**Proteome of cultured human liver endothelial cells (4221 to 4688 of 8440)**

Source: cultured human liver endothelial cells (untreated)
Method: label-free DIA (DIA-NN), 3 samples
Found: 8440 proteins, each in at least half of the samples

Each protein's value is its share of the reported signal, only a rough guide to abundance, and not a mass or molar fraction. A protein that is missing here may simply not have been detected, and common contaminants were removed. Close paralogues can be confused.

symbol	name	amount (ppm)	detected_in
CCDC43	Coiled-coil domain-containing protein 43	16	3/3
RABEP1	Rab GTPase-binding effector protein 1	16	3/3
GSTZ1	Maleylacetoacetate isomerase	16	3/3
INTS4	Integrator complex subunit 4	16	3/3
TCEAL3	Transcription elongation factor A protein-like 3	16	3/3
IMP3	U3 small nucleolar ribonucleoprotein protein IMP3	16	3/3
BOD1	Biorientation of chromosomes in cell division protein 1	16	3/3
CDC16	Cell division cycle protein 16 homolog	16	3/3
ATP8B1	Phospholipid-transporting ATPase IC	16	3/3
CAMK2B/CAMK2G	Calcium/calmodulin-dependent protein kinase type II subunit beta	16	3/3
NFKBIE	NF-kappa-B inhibitor epsilon	16	3/3
EPM2AIP1	EPM2A-interacting protein 1	16	3/3
DHX36	ATP-dependent DNA/RNA helicase DHX36	16	3/3
FZD6	Frizzled-6	16	3/3
IPO11	Importin-11	16	3/3
RABGAP1L	Rab GTPase-activating protein 1-like	16	3/3
ELOVL5	Very long chain fatty acid elongase 5	16	3/3
CNOT7	CCR4-NOT transcription complex subunit 7	16	3/3
NFYC	Nuclear transcription factor Y subunit gamma	16	3/3
RALGAPA2	Ral GTPase-activating protein subunit alpha-2	16	3/3
DCAF13	DDB1- and CUL4-associated factor 13	16	3/3
ARMC6	Armadillo repeat-containing protein 6	16	3/3
LRSAM1	E3 ubiquitin-protein ligase LRSAM1	16	3/3
STAG2	Cohesin subunit SA-2	16	3/3
SEC23B	Protein transport protein Sec23B	16	3/3
SCAF8	SR-related and CTD-associated factor 8	16	3/3
SIRPB1/SIRPA	Signal-regulatory protein beta-1	16	3/3
MSH2	DNA mismatch repair protein Msh2	16	3/3
OCRL	Inositol polyphosphate 5-phosphatase OCRL	16	3/3
VMA12	Vacuolar ATPase assembly protein VMA12	16	3/3
SOAT1	Sterol O-acyltransferase 1	16	3/3
KIAA1217	Sickle tail protein homolog	16	3/3
ELMOD2	ELMO domain-containing protein 2	16	3/3
VTI1A	Vesicle transport through interaction with t-SNAREs homolog 1A	16	3/3
DHPS	Deoxyhypusine synthase	16	3/3
OTULIN	Ubiquitin thioesterase otulin	16	3/3
SLC38A10	Solute carrier family 38 member 10	16	3/3
CRIP1	Cysteine-rich protein 1	16	3/3
TOX4	TOX high mobility group box family member 4	16	3/3
MAN1B1	Endoplasmic reticulum mannosyl-oligosaccharide 1,2-alpha-mannosidase	16	3/3
TRMT1	tRNA (guanine(26)-N(2))-dimethyltransferase	16	3/3
ARHGEF18	Rho guanine nucleotide exchange factor 18	16	3/3
FBXO22	F-box only protein 22	16	3/3
UGGT2	UDP-glucose:glycoprotein glucosyltransferase 2	16	3/3
NAXD	ATP-dependent (S)-NAD(P)H-hydrate dehydratase	16	3/3
CCDC86	Coiled-coil domain-containing protein 86	16	3/3
RNF2	E3 ubiquitin-protein ligase RING2	16	3/3
PHF6	PHD finger protein 6	16	3/3
NT5DC1	5'-nucleotidase domain-containing protein 1	16	3/3
CASK	Peripheral plasma membrane protein CASK	16	3/3
SMAP2	Stromal membrane-associated protein 2	16	3/3
SLC35E1	Solute carrier family 35 member E1	16	3/3
SLC38A7	Sodium-coupled neutral amino acid transporter 7	16	3/3
TAOK2	Serine/threonine-protein kinase TAO2	16	3/3
FAS	Tumor necrosis factor receptor superfamily member 6	16	3/3
NKIRAS2	NF-kappa-B inhibitor-interacting Ras-like protein 2	16	3/3
SRPX2	Sushi repeat-containing protein SRPX2	16	3/3
THOC3	THO complex subunit 3	16	3/3
ANKRD50	Ankyrin repeat domain-containing protein 50	16	3/3
PCYOX1L	Prenylcysteine oxidase 1-like	16	3/3
TNFRSF10C	Tumor necrosis factor receptor superfamily member 10C	16	3/3
PIP5K1C	Phosphatidylinositol 4-phosphate 5-kinase type-1 gamma	16	3/3
CSNK1D/CSNK1E	Casein kinase I isoform delta	16	3/3
LDLR	Low-density lipoprotein receptor	16	3/3
HYCC1	Hyccin	16	3/3
POLR2M	DNA-directed RNA polymerase II subunit GRINL1A	16	3/3
TOMM20	Mitochondrial import receptor subunit TOM20 homolog	16	3/3
TMF1	TATA element modulatory factor	16	3/3
GPKOW	G-patch domain and KOW motifs-containing protein	16	3/3
PIGG	GPI ethanolamine phosphate transferase 2, catalytic subunit	16	3/3
MRPL30	Large ribosomal subunit protein uL30m	16	3/3
TBC1D17	TBC1 domain family member 17	16	3/3
TTI1	TELO2-interacting protein 1 homolog	16	3/3
SMYD5	Protein-lysine N-trimethyltransferase SMYD5	16	3/3
SELENBP1	Methanethiol oxidase	16	3/3
MARK2	Serine/threonine-protein kinase MARK2	16	3/3
STX3	Syntaxin-3	16	3/3
UBQLN2	Ubiquilin-2	16	3/3
UBAC2	Ubiquitin-associated domain-containing protein 2	16	3/3
DSP	Desmoplakin	16	3/3
MZT2B/MZT2A	Mitotic-spindle organizing protein 2B	16	3/3
ROBO4	Roundabout homolog 4	16	3/3
GNG10	Guanine nucleotide-binding protein G(I)/G(S)/G(O) subunit gamma-10	16	3/3
PTPRA	Receptor-type tyrosine-protein phosphatase alpha	16	3/3
PDXP	Chronophin	16	3/3
UTP18	U3 small nucleolar RNA-associated protein 18 homolog	15	3/3
SELENOO	Protein adenylyltransferase SelO, mitochondrial	15	3/3
CTR9	RNA polymerase-associated protein CTR9 homolog	15	3/3
CIAO2A	Cytosolic iron-sulfur assembly component 2A	15	3/3
RAB43	Ras-related protein Rab-43	15	3/3
PRRC2A	Protein PRRC2A	15	3/3
TSPAN6	Tetraspanin-6	15	3/3
FBXL18	F-box/LRR-repeat protein 18	15	3/3
MRPL35	Large ribosomal subunit protein bL35m	15	3/3
SAAL1	Protein SAAL1	15	3/3
UQCC2	Ubiquinol-cytochrome c reductase complex assembly factor 2	15	3/3
TMEM222	Transmembrane protein 222	15	3/3
RFC2	Replication factor C subunit 2	15	3/3
POLR3E	DNA-directed RNA polymerase III subunit RPC5	15	3/3
WRNIP1	ATPase WRNIP1	15	3/3
RNF214	RING finger protein 214	15	3/3
CLDN11	Claudin-11	15	3/3
PEX5	Peroxisomal targeting signal 1 receptor	15	3/3
PPP6R1	Serine/threonine-protein phosphatase 6 regulatory subunit 1	15	3/3
TACO1	Translational activator of cytochrome c oxidase 1	15	3/3
IGFBP2	Insulin-like growth factor-binding protein 2	15	3/3
DDHD2	Triacylglycerol hydrolase DDHD2	15	3/3
ERF	ETS domain-containing transcription factor ERF	15	3/3
ARMCX1	Armadillo repeat-containing X-linked protein 1	15	3/3
DHX38	Pre-mRNA-splicing factor ATP-dependent RNA helicase PRP16	15	3/3
CDKN2AIP	CDKN2A-interacting protein	15	3/3
NPM3	Nucleoplasmin-3	15	3/3
MRPL20	Large ribosomal subunit protein bL20m	15	3/3
DPF2	Zinc finger protein ubi-d4	15	3/3
KDM4B	Lysine-specific demethylase 4B	15	3/3
MICU1	Calcium uptake protein 1, mitochondrial	15	3/3
ALG9	Alpha-1,2-mannosyltransferase ALG9	15	3/3
ZFAND1	AN1-type zinc finger protein 1	15	3/3
RPRD2	Regulation of nuclear pre-mRNA domain-containing protein 2	15	3/3
RAPGEF1	Rap guanine nucleotide exchange factor 1	15	3/3
NRM	Nurim	15	3/3
ACBD6	Acyl-CoA-binding domain-containing protein 6	15	3/3
CREB1	Cyclic AMP-responsive element-binding protein 1	15	3/3
IFITM3	Interferon-induced transmembrane protein 3	15	3/3
SERPINB2	Plasminogen activator inhibitor 2	15	3/3
UBE2B	Ubiquitin-conjugating enzyme E2 B	15	3/3
PCM1	Pericentriolar material 1 protein	15	3/3
USP12/USP46	Ubiquitin carboxyl-terminal hydrolase 12	15	3/3
MIPEP	Mitochondrial intermediate peptidase	15	3/3
MCC	Colorectal mutant cancer protein	15	3/3
EML2	Echinoderm microtubule-associated protein-like 2	15	3/3
RBM12B	RNA-binding protein 12B	15	3/3
TFB1M	Dimethyladenosine transferase 1, mitochondrial	15	3/3
MAEA	E3 ubiquitin-protein transferase MAEA	15	3/3
ASAP1	Arf-GAP with SH3 domain, ANK repeat and PH domain-containing protein 1	15	3/3
QTRT2	Queuine tRNA-ribosyltransferase accessory subunit 2	15	3/3
COG3	Conserved oligomeric Golgi complex subunit 3	15	3/3
GTF3C1	General transcription factor 3C polypeptide 1	15	3/3
ARFGEF2	Brefeldin A-inhibited guanine nucleotide-exchange protein 2	15	3/3
PXK	PX domain-containing protein kinase-like protein	15	3/3
ATP9A	Probable phospholipid-transporting ATPase IIA	15	3/3
RMND1	Required for meiotic nuclear division protein 1 homolog	15	3/3
EDEM3	ER degradation-enhancing alpha-mannosidase-like protein 3	15	3/3
COPZ2	Coatomer subunit zeta-2	15	3/3
GLMN	Glomulin	15	3/3
IFI35	Interferon-induced 35 kDa protein	15	3/3
MRPS26	Small ribosomal subunit protein mS26	15	3/3
INTS11	Integrator complex subunit 11	15	3/3
GNL3L	Guanine nucleotide-binding protein-like 3-like protein	15	3/3
ANAPC7	Anaphase-promoting complex subunit 7	15	3/3
KCTD10	BTB/POZ domain-containing adapter for CUL3-mediated RhoA degradation protein 3	15	3/3
GPN1	GPN-loop GTPase 1	15	3/3
EPHB2	Ephrin type-B receptor 2	15	3/3
PC	Pyruvate carboxylase, mitochondrial	15	3/3
USP4	Ubiquitin carboxyl-terminal hydrolase 4	15	3/3
NFRKB	Nuclear factor related to kappa-B-binding protein	15	3/3
SH2D3C	SH2 domain-containing protein 3C	15	3/3
CYBA	Cytochrome b-245 light chain	15	3/3
RELCH	RAB11-binding protein RELCH	15	3/3
LZTFL1	Leucine zipper transcription factor-like protein 1	15	3/3
CYP20A1	Cytochrome P450 20A1	15	3/3
DHX29	ATP-dependent RNA helicase DHX29	15	3/3
PPP1R16B	Protein phosphatase 1 regulatory inhibitor subunit 16B	15	3/3
TRAPPC13	Trafficking protein particle complex subunit 13	15	3/3
ATE1	Arginyl-tRNA--protein transferase 1	15	3/3
CHMP7	Charged multivesicular body protein 7	15	3/3
TP53BP2	Apoptosis-stimulating of p53 protein 2	15	3/3
RPP40	Ribonuclease P protein subunit p40	15	3/3
GXYLT1	Glucoside xylosyltransferase 1	15	3/3
METTL13	eEF1A lysine and N-terminal methyltransferase	15	3/3
EXOSC5	Exosome complex component RRP46	15	3/3
CCDC80	Coiled-coil domain-containing protein 80	15	3/3
SIRT5	NAD-dependent protein deacylase sirtuin-5, mitochondrial	15	3/3
NDUFAF7	Protein arginine methyltransferase NDUFAF7, mitochondrial	15	3/3
ARVCF	Splicing regulator ARVCF	15	3/3
SLC1A4	Neutral amino acid transporter A	15	3/3
ATPAF2	ATP synthase mitochondrial F1 complex assembly factor 2	15	3/3
NCBP3	Nuclear cap-binding protein subunit 3	15	3/3
NXT2/NXT1	NTF2-related export protein 2	15	3/3
INTS3	Integrator complex subunit 3	15	3/3
WIPI1	WD repeat domain phosphoinositide-interacting protein 1	15	3/3
ATG13	Autophagy-related protein 13	15	3/3
LTBP4	Latent-transforming growth factor beta-binding protein 4	15	3/3
SVIP	Small VCP/p97-interacting protein	15	3/3
KLC4	Kinesin light chain 4	15	3/3
AKR1B10	Aldo-keto reductase family 1 member B10	15	3/3
SCFD2	Sec1 family domain-containing protein 2	15	3/3
PLEKHG1	Pleckstrin homology domain-containing family G member 1	15	3/3
CLCN3	H(+)/Cl(-) exchange transporter 3	15	3/3
GNG5	Guanine nucleotide-binding protein G(I)/G(S)/G(O) subunit gamma-5	15	3/3
AACS	Acetoacetyl-CoA synthetase	15	3/3
MRM3	rRNA methyltransferase 3, mitochondrial	15	3/3
NF1	Neurofibromin	15	3/3
MRGBP	MRG/MORF4L-binding protein	15	3/3
EXT2	Exostosin-2	15	3/3
ABCD1	ATP-binding cassette sub-family D member 1	15	3/3
VHL	von Hippel-Lindau disease tumor suppressor	15	3/3
AATF	Protein AATF	15	3/3
CAMK1	Calcium/calmodulin-dependent protein kinase type 1	15	3/3
WIPI2	WD repeat domain phosphoinositide-interacting protein 2	15	3/3
PHC2	Polyhomeotic-like protein 2	15	3/3
COBLL1	Cordon-bleu protein-like 1	15	3/3
CASP10	Caspase-10	15	3/3
GTF3C4	General transcription factor 3C polypeptide 4	15	3/3
MYO18A	Unconventional myosin-XVIIIa	15	3/3
SUMO2	Small ubiquitin-related modifier 2	15	3/3
CSRP2	Cysteine and glycine-rich protein 2	15	3/3
TWSG1	Twisted gastrulation protein homolog 1	15	3/3
RUSF1	RUS family member 1	15	3/3
DCBLD1	Discoidin, CUB and LCCL domain-containing protein 1	15	3/3
PARP14	Protein mono-ADP-ribosyltransferase PARP14	14	3/3
LPGAT1	Acyl-CoA:lysophosphatidylglycerol acyltransferase 1	14	3/3
ZMYND8	MYND-type zinc finger-containing chromatin reader ZMYND8	14	3/3
SLC25A29	Mitochondrial basic amino acids transporter	14	3/3
DPAGT1	UDP-N-acetylglucosamine--dolichyl-phosphate N-acetylglucosaminephosphotransferase	14	3/3
RAB23	Ras-related protein Rab-23	14	3/3
RGS19	Regulator of G-protein signaling 19	14	3/3
NRBF2	Nuclear receptor-binding factor 2	14	3/3
TLE1	Transducin-like enhancer protein 1	14	3/3
MLKL	Mixed lineage kinase domain-like protein	14	3/3
RPTOR	Regulatory-associated protein of mTOR	14	3/3
POGZ	Pogo transposable element with ZNF domain	14	3/3
MYL6B	Myosin light chain 6B	14	3/3
PLEKHA5	Pleckstrin homology domain-containing family A member 5	14	3/3
OTUD6B	Deubiquitinase OTUD6B	14	3/3
PLCG2	1-phosphatidylinositol 4,5-bisphosphate phosphodiesterase gamma-2	14	3/3
C14orf119	Uncharacterized protein C14orf119	14	3/3
MSTO1	Protein misato homolog 1	14	3/3
PNO1	RNA-binding protein PNO1	14	3/3
SNAP47	Synaptosomal-associated protein 47	14	3/3
NOP14	Nucleolar protein 14	14	3/3
P4HA3	Prolyl 4-hydroxylase subunit alpha-3	14	3/3
SNX33	Sorting nexin-33	14	3/3
TGFBRAP1	Transforming growth factor-beta receptor-associated protein 1	14	3/3
DCK	Deoxycytidine kinase	14	3/3
SMAD2	Mothers against decapentaplegic homolog 2	14	3/3
CAPN15	Calpain-15	14	3/3
DIPK2B	Divergent protein kinase domain 2B	14	3/3
INTS2	Integrator complex subunit 2	14	3/3
SMIM12	Small integral membrane protein 12	14	3/3
INSR	Insulin receptor	14	3/3
WDR6	tRNA (34-2'-O)-methyltransferase regulator WDR6	14	3/3
RPL22L1	Ribosomal protein eL22-like	14	3/3
RBM34	RNA-binding protein 34	14	3/3
PHF14	PHD finger protein 14	14	3/3
MAP2	Microtubule-associated protein 2	14	3/3
SMAGP	Small cell adhesion glycoprotein	14	3/3
UEVLD	Ubiquitin-conjugating enzyme E2 variant 3	14	3/3
SERINC3	Serine incorporator 3	14	3/3
TXNL4A	Thioredoxin-like protein 4A	14	3/3
SYTL4	Synaptotagmin-like protein 4	14	3/3
CAMLG	Guided entry of tail-anchored proteins factor CAMLG	14	3/3
KIAA1143	Uncharacterized protein KIAA1143	14	3/3
SYS1	Protein SYS1 homolog	14	3/3
PLPP1	Phospholipid phosphatase 1	14	3/3
BRAP	BRCA1-associated protein	14	3/3
NRF1	Nuclear respiratory factor 1	14	3/3
MAN2A2	Alpha-mannosidase 2x	14	3/3
CCDC71	Coiled-coil domain-containing protein 71	14	3/3
CLIC2	Chloride intracellular channel protein 2	14	3/3
RAP2C	Ras-related protein Rap-2c	14	3/3
TNFRSF12A	Tumor necrosis factor receptor superfamily member 12A	14	3/3
CCDC90B	Coiled-coil domain-containing protein 90B, mitochondrial	14	3/3
BOK	Bcl-2-related ovarian killer protein	14	3/3
VPS13A	Intermembrane lipid transfer protein VPS13A	14	3/3
UBE2J1	Ubiquitin-conjugating enzyme E2 J1	14	3/3
SELENOI	Ethanolaminephosphotransferase 1	14	3/3
FILIP1	Filamin-A-interacting protein 1	14	3/3
RBBP5	Retinoblastoma-binding protein 5	14	3/3
MYZAP	Myocardial zonula adherens protein	14	2/3
MEA1	Male-enhanced antigen 1	14	3/3
C17orf75	Protein Njmu-R1	14	3/3
GPALPP1	GPALPP motifs-containing protein 1	14	3/3
TSPAN13	Tetraspanin-13	14	3/3
STARD13	StAR-related lipid transfer protein 13	14	3/3
FPGT	Fucose-1-phosphate guanylyltransferase	14	3/3
ARHGAP24	Rho GTPase-activating protein 24	14	3/3
ABT1	Activator of basal transcription 1	14	3/3
KLC2	Kinesin light chain 2	14	3/3
C1orf198	Uncharacterized protein C1orf198	14	3/3
NDC1	Nucleoporin NDC1	14	3/3
MTFR1L	Mitochondrial fission regulator 1-like	14	3/3
LSM14B	Protein LSM14 homolog B	14	3/3
CDK1	Cyclin-dependent kinase 1	14	3/3
PHLDB2	Pleckstrin homology-like domain family B member 2	14	3/3
EXD2	Exonuclease 3'-5' domain-containing protein 2	14	3/3
NIF3L1	NIF3-like protein 1	14	3/3
GRK5	G protein-coupled receptor kinase 5	14	3/3
GTF2B	Transcription initiation factor IIB	14	3/3
ANKHD1	Ankyrin repeat and KH domain-containing protein 1	14	3/3
HSPA12B	Heat shock 70 kDa protein 12B	14	3/3
TFDP1	Transcription factor Dp-1	14	3/3
ADAMTS7	A disintegrin and metalloproteinase with thrombospondin motifs 7	14	3/3
PPAT	Amidophosphoribosyltransferase	14	3/3
SLC27A3	Long-chain fatty acid transport protein 3	14	3/3
BAK1	Bcl-2 homologous antagonist/killer	14	3/3
TMEM179B	Transmembrane protein 179B	14	3/3
RMC1	Regulator of MON1-CCZ1 complex	14	3/3
DIDO1	Death-inducer obliterator 1	14	3/3
PCDHGA12/PCDHGC3/PCDHGB4/…	Protocadherin gamma-A12	14	3/3
ITGA1	Integrin alpha-1	14	3/3
KCTD16	BTB/POZ domain-containing protein KCTD16	14	3/3
PPFIA1	Liprin-alpha-1	14	3/3
DDX52	Probable ATP-dependent RNA helicase DDX52	14	3/3
RFC4	Replication factor C subunit 4	14	3/3
HMGN1	Non-histone chromosomal protein HMG-14	14	3/3
MTG1	Mitochondrial ribosome-associated GTPase 1	14	3/3
DYNLL2	Dynein light chain 2, cytoplasmic	14	3/3
NEU1	Sialidase-1	14	3/3
PCBD2	Pterin-4-alpha-carbinolamine dehydratase 2	14	3/3
QRSL1	Glutamyl-tRNA(Gln) amidotransferase subunit A, mitochondrial	14	3/3
MCAT	Malonyl-CoA-acyl carrier protein transacylase, mitochondrial	14	3/3
EIF2AK4	eIF-2-alpha kinase GCN2	14	3/3
TOR2A	Torsin-2A	14	3/3
SPRYD4	SPRY domain-containing protein 4	14	3/3
SPAST	Spastin	14	3/3
IL33	Interleukin-33	14	3/3
TAOK1	Serine/threonine-protein kinase TAO1	14	3/3
TMEM35A	Novel acetylcholine receptor chaperone	14	3/3
COL12A1	Collagen alpha-1(XII) chain	14	3/3
SPATS2L	SPATS2-like protein	14	3/3
LIMK2	LIM domain kinase 2	14	3/3
TUSC2	Tumor suppressor candidate 2	14	3/3
DDR2	Discoidin domain-containing receptor 2	14	3/3
ANKLE2	Ankyrin repeat and LEM domain-containing protein 2	14	3/3
KBTBD11	Kelch repeat and BTB domain-containing protein 11	14	2/3
TMEM104	Transmembrane protein 104	14	3/3
MBLAC2	Acyl-coenzyme A thioesterase MBLAC2	14	3/3
DNAJB14	DnaJ homolog subfamily B member 14	14	3/3
FARS2	Phenylalanine--tRNA ligase, mitochondrial	14	3/3
KIRREL1	Kin of IRRE-like protein 1	14	3/3
BTN2A1	Butyrophilin subfamily 2 member A1	14	3/3
TFIP11	Tuftelin-interacting protein 11	14	3/3
NOP9	Nucleolar protein 9	14	3/3
SIK3	Serine/threonine-protein kinase SIK3	14	3/3
NMI	N-myc-interactor	14	3/3
TEP1	Telomerase protein component 1	14	3/3
HGSNAT	Heparan-alpha-glucosaminide N-acetyltransferase	14	3/3
SMCHD1	Structural maintenance of chromosomes flexible hinge domain-containing protein 1	14	3/3
ETFDH	Electron transfer flavoprotein-ubiquinone oxidoreductase, mitochondrial	14	3/3
SCRN3	Secernin-3	14	3/3
TMEM50A	Transmembrane protein 50A	14	3/3
MPV17	Mitochondrial inner membrane protein Mpv17	14	3/3
PTPRK	Receptor-type tyrosine-protein phosphatase kappa	14	3/3
ATP6V0A2	V-type proton ATPase 116 kDa subunit a 2	14	3/3
CEP112	Centrosomal protein of 112 kDa	14	3/3
FRG1	Protein FRG1	14	3/3
LIX1L	LIX1-like protein	14	3/3
CHCHD6	MICOS complex subunit MIC25	14	3/3
ATRAID	All-trans retinoic acid-induced differentiation factor	14	3/3
GTPBP10	GTP-binding protein 10	14	3/3
NIPBL	Nipped-B-like protein	14	3/3
KIN	DNA/RNA-binding protein KIN17	14	3/3
PEDS1	Plasmanylethanolamine desaturase 1	13	3/3
PGAP6	Post-GPI attachment to proteins factor 6	13	3/3
METAP2	Methionine aminopeptidase 2	13	3/3
CDC42EP5	Cdc42 effector protein 5	13	3/3
UCK2	Uridine-cytidine kinase 2	13	3/3
SCAF4	SR-related and CTD-associated factor 4	13	3/3
TLCD3A	TLC domain-containing protein 3A	13	3/3
TRIO	Triple functional domain protein	13	3/3
ISCU	Iron-sulfur cluster assembly enzyme ISCU	13	3/3
TRAPPC6B	Trafficking protein particle complex subunit 6B	13	3/3
ARHGEF28	Rho guanine nucleotide exchange factor 28	13	3/3
HMG20A	High mobility group protein 20A	13	3/3
MTHFR	Methylenetetrahydrofolate reductase (NADPH)	13	3/3
SNF8	Vacuolar-sorting protein SNF8	13	3/3
GOLGA7	Golgin subfamily A member 7	13	3/3
TUBGCP3	Gamma-tubulin complex component 3	13	3/3
CD40	Tumor necrosis factor receptor superfamily member 5	13	3/3
MCM3AP	Germinal-center associated nuclear protein	13	3/3
FAM91A1	Protein FAM91A1	13	3/3
GNB1L	Guanine nucleotide-binding protein subunit beta-like protein 1	13	3/3
WDR11	WD repeat-containing protein 11	13	3/3
LYRM4	LYR motif-containing protein 4	13	3/3
PITPNM2	Membrane-associated phosphatidylinositol transfer protein 2	13	3/3
NKRF	NF-kappa-B-repressing factor	13	3/3
GSKIP	GSK3B-interacting protein	13	3/3
LIG3	DNA ligase 3	13	3/3
CDS2	Phosphatidate cytidylyltransferase 2	13	3/3
FAM32A	Protein FAM32A	13	3/3
KANK2	KN motif and ankyrin repeat domain-containing protein 2	13	3/3
BAZ1A	Bromodomain adjacent to zinc finger domain protein 1A	13	3/3
GTF2E1	General transcription factor IIE subunit 1	13	3/3
COG8	Conserved oligomeric Golgi complex subunit 8	13	3/3
LPCAT3	Lysophospholipid acyltransferase 5	13	3/3
FAM177A1	Protein FAM177A1	13	3/3
INTS9	Integrator complex subunit 9	13	3/3
GALM	Galactose mutarotase	13	3/3
MAN1A2	Mannosyl-oligosaccharide 1,2-alpha-mannosidase IB	13	3/3
EIPR1	EARP and GARP complex-interacting protein 1	13	3/3
SULT1E1	Sulfotransferase 1E1	13	3/3
POMP	Proteasome maturation protein	13	3/3
LRRC20	Leucine-rich repeat-containing protein 20	13	3/3
NIP7	60S ribosome subunit biogenesis protein NIP7 homolog	13	3/3
SIL1	Nucleotide exchange factor SIL1	13	3/3
CHKB	Choline/ethanolamine kinase	13	3/3
FCHO2	F-BAR domain only protein 2	13	3/3
N4BP3	NEDD4-binding protein 3	13	2/3
C1orf50	Uncharacterized protein C1orf50	13	3/3
MOSPD2	Motile sperm domain-containing protein 2	13	3/3
TJAP1	Tight junction-associated protein 1	13	3/3
TMEM181	Transmembrane protein 181	13	3/3
RNF40	E3 ubiquitin-protein ligase BRE1B	13	3/3
CBLL1	E3 ubiquitin-protein ligase Hakai	13	3/3
SMAD3	Mothers against decapentaplegic homolog 3	13	3/3
ANKRD13A	Ankyrin repeat domain-containing protein 13A	13	3/3
ITCH	E3 ubiquitin-protein ligase Itchy homolog	13	3/3
MMP1	Interstitial collagenase	13	3/3
HTATSF1	17S U2 SnRNP complex component HTATSF1	13	3/3
MAP7D3	MAP7 domain-containing protein 3	13	3/3
BCAS3	BCAS3 microtubule associated cell migration factor	13	3/3
MORC3	MORC family CW-type zinc finger protein 3	13	3/3
TFCP2	Alpha-globin transcription factor CP2	13	3/3
SLC39A10	Zinc transporter ZIP10	13	3/3
DCUN1D5	DCN1-like protein 5	13	3/3
R3HCC1	R3H and coiled-coil domain-containing protein 1	13	3/3
ZC3H7A	Zinc finger CCCH domain-containing protein 7A	13	3/3
GPSM1	G-protein-signaling modulator 1	13	3/3
MCCC1	Methylcrotonoyl-CoA carboxylase subunit alpha, mitochondrial	13	3/3
CLEC2B	C-type lectin domain family 2 member B	13	3/3
MAFF	Transcription factor MafF	13	3/3
TMEM87B	Transmembrane protein 87B	13	3/3
DHX16	Pre-mRNA-splicing factor ATP-dependent RNA helicase DHX16	13	3/3
TMEM161A	Transmembrane protein 161A	13	3/3
NUDT16L1	Tudor-interacting repair regulator protein	13	3/3
SYNJ1	Synaptojanin-1	13	3/3
B3GALT6	Beta-1,3-galactosyltransferase 6	13	3/3
ANAPC5	Anaphase-promoting complex subunit 5	13	3/3
SNX8	Sorting nexin-8	13	3/3
SHKBP1	SH3KBP1-binding protein 1	13	3/3
NAA30	N-alpha-acetyltransferase 30	13	3/3
TRUB1	Pseudouridylate synthase TRUB1	13	3/3
WDR91	WD repeat-containing protein 91	13	3/3
MOCS3	Adenylyltransferase and sulfurtransferase MOCS3	13	3/3
CENPV	Centromere protein V	13	3/3
RNF121	E3 ubiquitin ligase RNF121	13	3/3
PGM5	Phosphoglucomutase-like protein 5	13	2/3
MED25	Mediator of RNA polymerase II transcription subunit 25	13	3/3
SEL1L3	Protein sel-1 homolog 3	13	3/3
NCAPH	Condensin complex subunit 2	13	3/3
MTMR10	Myotubularin-related protein 10	13	3/3
CAND2	Cullin-associated NEDD8-dissociated protein 2	13	3/3
RIOK3	Serine/threonine-protein kinase RIO3	13	3/3
TXNDC15	Thioredoxin domain-containing protein 15	13	3/3
STXBP5	Syntaxin-binding protein 5	13	3/3
SLC43A3	Equilibrative nucleobase transporter 1	13	3/3
FPGS	Folylpolyglutamate synthase, mitochondrial	13	3/3
DNAJC16	DnaJ homolog subfamily C member 16	13	3/3
TUBB8	Tubulin beta-8 chain	13	3/3
CDH11	Cadherin-11	13	3/3
RNF185	E3 ubiquitin-protein ligase RNF185	13	3/3
ALG8	Dolichyl pyrophosphate Glc1Man9GlcNAc2 alpha-1,3-glucosyltransferase	13	3/3
CRNKL1	Crooked neck-like protein 1	13	3/3
CD82	CD82 antigen	13	3/3
SYNRG	Synergin gamma	13	3/3
GFER	FAD-linked sulfhydryl oxidase ALR	13	3/3
APAF1	Apoptotic protease-activating factor 1	13	3/3
AAMP	Angio-associated migratory cell protein	13	3/3
RABGEF1	Rab5 GDP/GTP exchange factor	13	3/3
SUGP2	SURP and G-patch domain-containing protein 2	13	3/3
SEC22A	Vesicle-trafficking protein SEC22a	13	3/3
TMCO3	Transmembrane and coiled-coil domain-containing protein 3	13	3/3
TRMT2A	tRNA (uracil-5-)-methyltransferase homolog A	13	3/3
ASCC1	Activating signal cointegrator 1 complex subunit 1	13	3/3
PARD3	Partitioning defective 3 homolog	13	3/3
RIOX1	Ribosomal oxygenase 1	13	3/3
XPC	DNA repair protein complementing XP-C cells	13	3/3